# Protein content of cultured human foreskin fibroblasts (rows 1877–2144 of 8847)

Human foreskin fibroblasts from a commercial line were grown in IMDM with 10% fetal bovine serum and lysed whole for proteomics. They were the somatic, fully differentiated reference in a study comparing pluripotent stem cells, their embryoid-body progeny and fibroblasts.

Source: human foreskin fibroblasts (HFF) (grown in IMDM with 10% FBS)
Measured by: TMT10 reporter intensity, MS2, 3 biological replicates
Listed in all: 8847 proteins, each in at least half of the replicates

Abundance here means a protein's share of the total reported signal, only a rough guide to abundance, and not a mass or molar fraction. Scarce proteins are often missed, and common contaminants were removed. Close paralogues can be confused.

UTP6 U3 small nucleolar RNA-associated protein 6 homolog: 140 ppm
TLE3 Transducin-like enhancer protein 3: 140 ppm
SNX3 Sorting nexin-3: 140 ppm
HERC2 E3 ubiquitin-protein ligase HERC2: 140 ppm
RAB11FIP5 Rab11 family-interacting protein 5: 140 ppm
EFL1 Elongation factor-like GTPase 1: 140 ppm
C15orf38-AP3S2 Arpin: 140 ppm
PAPOLA Poly(A) polymerase alpha: 140 ppm
SLC1A5 Neutral amino acid transporter B(0): 140 ppm
GNS N-acetylglucosamine-6-sulfatase: 140 ppm
NF2 Merlin: 140 ppm
CD55 Complement decay-accelerating factor: 140 ppm
PPP6R3 Serine/threonine-protein phosphatase 6 regulatory subunit 3: 140 ppm
GGH Gamma-glutamyl hydrolase: 140 ppm
COL5A2 Collagen alpha-2(V) chain: 140 ppm
TRMT10C tRNA methyltransferase 10 homolog C: 140 ppm
SNX17 Sorting nexin-17: 140 ppm
MAT2B Methionine adenosyltransferase 2 subunit beta: 140 ppm
VCPIP1 Deubiquitinating protein VCPIP1: 140 ppm
TRIP4 Activating signal cointegrator 1: 140 ppm
U2SURP U2 snRNP-associated SURP motif-containing protein: 140 ppm
NPC1 NPC intracellular cholesterol transporter 1: 130 ppm
NDUFA10 NADH dehydrogenase [ubiquinone] 1 alpha subcomplex subunit 10, mitochondrial: 130 ppm
REPS1 RalBP1-associated Eps domain-containing protein 1: 130 ppm
IPO4 Importin-4: 130 ppm
GSK3B Glycogen synthase kinase-3 beta: 130 ppm
CEMIP2 Cell surface hyaluronidase CEMIP2: 130 ppm
MARK2 Serine/threonine-protein kinase MARK2: 130 ppm
HELLS Lymphoid-specific helicase: 130 ppm
DYNC2H1 Cytoplasmic dynein 2 heavy chain 1: 130 ppm
ABCD3 ATP-binding cassette sub-family D member 3: 130 ppm
DHX57 Putative ATP-dependent RNA helicase DHX57: 130 ppm
HMOX1 Heme oxygenase 1: 130 ppm
ADAM9 Disintegrin and metalloproteinase domain-containing protein 9: 130 ppm
ARFGAP2 ADP-ribosylation factor GTPase-activating protein 2: 130 ppm
RAB21 Ras-related protein Rab-21: 130 ppm
TCIRG1 V-type proton ATPase 116 kDa subunit a 3: 130 ppm
TMEM43 Transmembrane protein 43: 130 ppm
RPL27 Large ribosomal subunit protein eL27: 130 ppm
DNAJC11 DnaJ homolog subfamily C member 11: 130 ppm
PMPCB Mitochondrial-processing peptidase subunit beta: 130 ppm
NIBAN1 Protein Niban 1: 130 ppm
STAU2 Double-stranded RNA-binding protein Staufen homolog 2: 130 ppm
AGK Acylglycerol kinase, mitochondrial: 130 ppm
ACOT1 Acyl-coenzyme A thioesterase 1: 130 ppm
HTT Huntingtin: 130 ppm
EML2 Echinoderm microtubule-associated protein-like 2: 130 ppm
FKBP1A Peptidyl-prolyl cis-trans isomerase FKBP1A: 130 ppm
EMILIN2 EMILIN-2: 130 ppm
IDH3B Isocitrate dehydrogenase [NAD] subunit beta, mitochondrial: 130 ppm
TNRC6B Trinucleotide repeat-containing gene 6B protein: 130 ppm
UBE4A Ubiquitin conjugation factor E4 A: 130 ppm
PHIP PH-interacting protein: 130 ppm
ECHDC1 Ethylmalonyl-CoA decarboxylase: 130 ppm
SEC62 Translocation protein SEC62: 130 ppm
GYG1 Glycogenin-1: 130 ppm
C1orf198 Uncharacterized protein C1orf198: 130 ppm
PLEKHA5 Pleckstrin homology domain-containing family A member 5: 130 ppm
ARMCX3 Armadillo repeat-containing X-linked protein 3: 130 ppm
NXF1 Nuclear RNA export factor 1: 130 ppm
BAX Apoptosis regulator BAX: 130 ppm
ARF6 ADP-ribosylation factor 6: 130 ppm
KRR1 KRR1 small subunit processome component homolog: 130 ppm
CCDC93 Coiled-coil domain-containing protein 93: 130 ppm
ARHGAP5 Rho GTPase-activating protein 5: 130 ppm
TRAPPC12 Trafficking protein particle complex subunit 12: 130 ppm
PCYT2 Ethanolamine-phosphate cytidylyltransferase: 130 ppm
ZMYM3 Zinc finger MYM-type protein 3: 130 ppm
MPHOSPH10 U3 small nucleolar ribonucleoprotein protein MPP10: 130 ppm
ECHS1 Enoyl-CoA hydratase, mitochondrial: 130 ppm
WDR36 WD repeat-containing protein 36: 130 ppm
SLC25A22 Mitochondrial glutamate carrier 1: 130 ppm
STAMBP STAM-binding protein: 130 ppm
BCR Breakpoint cluster region protein: 130 ppm
PBXIP1 Pre-B-cell leukemia transcription factor-interacting protein 1: 130 ppm
PSMB1 Proteasome subunit beta type-1: 130 ppm
SULF1 Extracellular sulfatase Sulf-1: 130 ppm
MANF Mesencephalic astrocyte-derived neurotrophic factor: 130 ppm
ZFYVE16 Zinc finger FYVE domain-containing protein 16: 130 ppm
CMBL Carboxymethylenebutenolidase homolog: 130 ppm
ADD3 Gamma-adducin: 130 ppm
RPS17 Small ribosomal subunit protein eS17: 130 ppm
BCCIP BRCA2 and CDKN1A-interacting protein: 130 ppm
LARP4B La-related protein 4B: 130 ppm
PPP2CA Serine/threonine-protein phosphatase 2A catalytic subunit alpha isoform: 130 ppm
CSTF2T Cleavage stimulation factor subunit 2 tau variant: 130 ppm
TBC1D23 TBC1 domain family member 23: 130 ppm
SCAF11 Protein SCAF11: 130 ppm
AGFG1 Arf-GAP domain and FG repeat-containing protein 1: 130 ppm
LPXN Leupaxin: 130 ppm
SIN3A Paired amphipathic helix protein Sin3a: 130 ppm
ITPRID2 Protein ITPRID2: 130 ppm
SLC25A1 Tricarboxylate transport protein, mitochondrial: 130 ppm
ZC3H7A Zinc finger CCCH domain-containing protein 7A: 130 ppm
NMD3 60S ribosomal export protein NMD3: 130 ppm
RAB8A Ras-related protein Rab-8A: 130 ppm
HPRT1 Hypoxanthine-guanine phosphoribosyltransferase: 130 ppm
ENG Endoglin: 130 ppm
GRB2 Growth factor receptor-bound protein 2: 130 ppm
TOMM40 Mitochondrial import receptor subunit TOM40 homolog: 130 ppm
FBL rRNA 2'-O-methyltransferase fibrillarin: 130 ppm
USP16 Ubiquitin carboxyl-terminal hydrolase 16: 130 ppm
TRIM33 E3 ubiquitin-protein ligase TRIM33: 130 ppm
TRIM71 E3 ubiquitin-protein ligase TRIM71: 130 ppm
CHAMP1 Chromosome alignment-maintaining phosphoprotein 1: 130 ppm
TBC1D13 TBC1 domain family member 13: 130 ppm
GFUS GDP-L-fucose synthase: 130 ppm
PPIF Peptidyl-prolyl cis-trans isomerase F, mitochondrial: 130 ppm
B2M Beta-2-microglobulin: 130 ppm
HTRA1 Serine protease HTRA1: 130 ppm
PIP4K2A Phosphatidylinositol 5-phosphate 4-kinase type-2 alpha: 130 ppm
ATP1B3 Sodium/potassium-transporting ATPase subunit beta-3: 130 ppm
KIF2A Kinesin-like protein KIF2A: 130 ppm
ESD S-formylglutathione hydrolase: 130 ppm
AACS Acetoacetyl-CoA synthetase: 130 ppm
RBM4 RNA-binding protein 4: 130 ppm
RIPOR1 Rho family-interacting cell polarization regulator 1: 130 ppm
ARHGAP12 Rho GTPase-activating protein 12: 130 ppm
CGNL1 Cingulin-like protein 1: 130 ppm
MOGS Mannosyl-oligosaccharide glucosidase: 130 ppm
PC Pyruvate carboxylase, mitochondrial: 130 ppm
CTSZ Cathepsin Z: 130 ppm
QRICH1 Transcriptional regulator QRICH1: 130 ppm
PHF5A PHD finger-like domain-containing protein 5A: 130 ppm
SH3BP4 SH3 domain-binding protein 4: 130 ppm
PTMA Prothymosin alpha: 130 ppm
CENPE Centromere-associated protein E: 130 ppm
MMS19 MMS19 nucleotide excision repair protein homolog: 130 ppm
DIAPH3 Protein diaphanous homolog 3: 130 ppm
LYAR Cell growth-regulating nucleolar protein: 130 ppm
ATP6V0D1 V-type proton ATPase subunit d 1: 130 ppm
TUBB2A Tubulin beta-2A chain: 130 ppm
UBA3 NEDD8-activating enzyme E1 catalytic subunit: 130 ppm
RB1 Retinoblastoma-associated protein: 130 ppm
GPX1 Glutathione peroxidase 1: 130 ppm
SUCLG1 Succinate--CoA ligase [ADP/GDP-forming] subunit alpha, mitochondrial: 130 ppm
SLC4A1AP Kanadaptin: 130 ppm
CALM3/CALM2/CALM1 Calmodulin-3: 130 ppm
ALDH16A1 Aldehyde dehydrogenase family 16 member A1: 130 ppm
SQLE Squalene monooxygenase: 130 ppm
SBNO1 Protein strawberry notch homolog 1: 130 ppm
GTF3C4 General transcription factor 3C polypeptide 4: 130 ppm
RAVER1 Ribonucleoprotein PTB-binding 1: 130 ppm
RFC2 Replication factor C subunit 2: 130 ppm
MYEF2 Myelin expression factor 2: 130 ppm
TAOK1 Serine/threonine-protein kinase TAO1: 130 ppm
JPT2 Jupiter microtubule associated homolog 2: 130 ppm
TBK1 Serine/threonine-protein kinase TBK1: 130 ppm
GNE Bifunctional UDP-N-acetylglucosamine 2-epimerase/N-acetylmannosamine kinase: 130 ppm
RELA Transcription factor p65: 130 ppm
CTPS2 CTP synthase 2: 130 ppm
PTPA Serine/threonine-protein phosphatase 2A activator: 130 ppm
STIM1 Stromal interaction molecule 1: 130 ppm
XRCC1 DNA repair protein XRCC1: 130 ppm
ARHGEF12 Rho guanine nucleotide exchange factor 12: 130 ppm
PUS7 Pseudouridylate synthase 7 homolog: 130 ppm
GEMIN4 Gem-associated protein 4: 130 ppm
GATD3 Glutamine amidotransferase-like class 1 domain-containing protein 3, mitochondrial: 130 ppm
CMPK1 UMP-CMP kinase: 130 ppm
WBP11 WW domain-binding protein 11: 130 ppm
RBM27 RNA-binding protein 27: 130 ppm
PTGS1 Prostaglandin G/H synthase 1: 130 ppm
KIF1C Kinesin-like protein KIF1C: 130 ppm
NELFB Negative elongation factor B: 130 ppm
SHMT1 Serine hydroxymethyltransferase, cytosolic: 130 ppm
PAK1IP1 p21-activated protein kinase-interacting protein 1: 130 ppm
PMPCA Mitochondrial-processing peptidase subunit alpha: 130 ppm
SUMO1 Small ubiquitin-related modifier 1: 120 ppm
GIT2 ARF GTPase-activating protein GIT2: 120 ppm
MXRA8 Matrix remodeling-associated protein 8: 120 ppm
ILKAP Integrin-linked kinase-associated serine/threonine phosphatase 2C: 120 ppm
GNL1 Guanine nucleotide-binding protein-like 1: 120 ppm
CLPB Mitochondrial disaggregase: 120 ppm
CHMP2B Charged multivesicular body protein 2b: 120 ppm
TEX10 Testis-expressed protein 10: 120 ppm
GNA13 Guanine nucleotide-binding protein subunit alpha-13: 120 ppm
LRSAM1 E3 ubiquitin-protein ligase LRSAM1: 120 ppm
DDX20 Probable ATP-dependent RNA helicase DDX20: 120 ppm
RBM3 RNA-binding protein 3: 120 ppm
H1-4 Histone H1.4: 120 ppm
TCEA1 Transcription elongation factor A protein 1: 120 ppm
MICAL3 [F-actin]-monooxygenase MICAL3: 120 ppm
STRN Striatin: 120 ppm
MAP2K4 Dual specificity mitogen-activated protein kinase kinase 4: 120 ppm
PPP2R3A Serine/threonine-protein phosphatase 2A regulatory subunit B'' subunit alpha: 120 ppm
UBXN4 UBX domain-containing protein 4: 120 ppm
EPN1 Epsin-1: 120 ppm
CDK1 Cyclin-dependent kinase 1: 120 ppm
PNPLA6 Patatin-like phospholipase domain-containing protein 6: 120 ppm
AFAP1 Actin filament-associated protein 1: 120 ppm
COG4 Conserved oligomeric Golgi complex subunit 4: 120 ppm
POLDIP3 Polymerase delta-interacting protein 3: 120 ppm
METAP1 Methionine aminopeptidase 1: 120 ppm
DAP3 Small ribosomal subunit protein mS29: 120 ppm
PRSS23 Serine protease 23: 120 ppm
CSNK2B Casein kinase II subunit beta: 120 ppm
PURA Transcriptional activator protein Pur-alpha: 120 ppm
LARP4 La-related protein 4: 120 ppm
PSME4 Proteasome activator complex subunit 4: 120 ppm
VPS11 Vacuolar protein sorting-associated protein 11 homolog: 120 ppm
RBBP6 E3 ubiquitin-protein ligase RBBP6: 120 ppm
RPF2 Ribosome production factor 2 homolog: 120 ppm
PARD3 Partitioning defective 3 homolog: 120 ppm
ELMO2 Engulfment and cell motility protein 2: 120 ppm
MRPL11 Large ribosomal subunit protein uL11m: 120 ppm
HMGN2 Non-histone chromosomal protein HMG-17: 120 ppm
CTSV Cathepsin L2: 120 ppm
BIN1 Myc box-dependent-interacting protein 1: 120 ppm
FYCO1 FYVE and coiled-coil domain-containing protein 1: 120 ppm
GLDC Glycine dehydrogenase (decarboxylating), mitochondrial: 120 ppm
CLEC3B Tetranectin: 120 ppm
RIPK1 Receptor-interacting serine/threonine-protein kinase 1: 120 ppm
NIFK MKI67 FHA domain-interacting nucleolar phosphoprotein: 120 ppm
GMPPA Mannose-1-phosphate guanylyltransferase regulatory subunit alpha: 120 ppm
DGKA Diacylglycerol kinase alpha: 120 ppm
PIK3C3 Phosphatidylinositol 3-kinase catalytic subunit type 3: 120 ppm
SPECC1 Cytospin-B: 120 ppm
GOLIM4 Golgi integral membrane protein 4: 120 ppm
TBC1D9B TBC1 domain family member 9B: 120 ppm
NAA50 N-alpha-acetyltransferase 50: 120 ppm
DOCK1 Dedicator of cytokinesis 1: 120 ppm
MCCC2 Methylcrotonoyl-CoA carboxylase beta chain, mitochondrial: 120 ppm
PDCL3 Phosducin-like protein 3: 120 ppm
GLB1 Beta-galactosidase: 120 ppm
CDC27 Cell division cycle protein 27 homolog: 120 ppm
INPP5F Phosphatidylinositide phosphatase SAC2: 120 ppm
NUP88 Nuclear pore complex protein Nup88: 120 ppm
UHRF1 E3 ubiquitin-protein ligase UHRF1: 120 ppm
ARMT1 Damage-control phosphatase ARMT1: 120 ppm
MAP7 Ensconsin: 120 ppm
CDC16 Cell division cycle protein 16 homolog: 120 ppm
SRSF2 Serine/arginine-rich splicing factor 2: 120 ppm
NKRF NF-kappa-B-repressing factor: 120 ppm
PSTPIP2 Proline-serine-threonine phosphatase-interacting protein 2: 120 ppm
TXLNG Gamma-taxilin: 120 ppm
HERC1 Probable E3 ubiquitin-protein ligase HERC1: 120 ppm
BUB1B Mitotic checkpoint serine/threonine-protein kinase BUB1 beta: 120 ppm
SRSF11 Serine/arginine-rich splicing factor 11: 120 ppm
NDUFV1 NADH dehydrogenase [ubiquinone] flavoprotein 1, mitochondrial: 120 ppm
TNPO2 Transportin-2: 120 ppm
IFIT5 Interferon-induced protein with tetratricopeptide repeats 5: 120 ppm
VPS33B Vacuolar protein sorting-associated protein 33B: 120 ppm
CMTR1 Cap-specific mRNA (nucleoside-2'-O-)-methyltransferase 1: 120 ppm
SRSF6 Serine/arginine-rich splicing factor 6: 120 ppm
ANKRD28 Serine/threonine-protein phosphatase 6 regulatory ankyrin repeat subunit A: 120 ppm
RFC3 Replication factor C subunit 3: 120 ppm
NCAPH Condensin complex subunit 2: 120 ppm
OTUB1 Ubiquitin thioesterase OTUB1: 120 ppm
NAE1 NEDD8-activating enzyme E1 regulatory subunit: 120 ppm
HNRNPH2 Heterogeneous nuclear ribonucleoprotein H2: 120 ppm
FHIP2A FHF complex subunit HOOK interacting protein 2A: 120 ppm
MFN1 Mitofusin-1: 120 ppm
KIF14 Kinesin-like protein KIF14: 120 ppm
PPIH Peptidyl-prolyl cis-trans isomerase H: 120 ppm
SH3BGRL3 SH3 domain-binding glutamic acid-rich-like protein 3: 120 ppm
FAM50A Protein FAM50A: 120 ppm
PRKCD Protein kinase C delta type: 120 ppm
EEF2K Eukaryotic elongation factor 2 kinase: 120 ppm
HLA-A HLA class I histocompatibility antigen, A alpha chain: 120 ppm
GLO1 Lactoylglutathione lyase: 120 ppm
SLC2A3/SLC2A14 Solute carrier family 2, facilitated glucose transporter member 3: 120 ppm
ALDH2 Aldehyde dehydrogenase, mitochondrial: 120 ppm
TFAM Transcription factor A, mitochondrial: 120 ppm
SFXN1 Sideroflexin-1: 120 ppm
PPAT Amidophosphoribosyltransferase: 120 ppm
ATP11C Phospholipid-transporting ATPase IG: 120 ppm
PLBD2 Putative phospholipase B-like 2: 120 ppm
VPS36 Vacuolar protein-sorting-associated protein 36: 120 ppm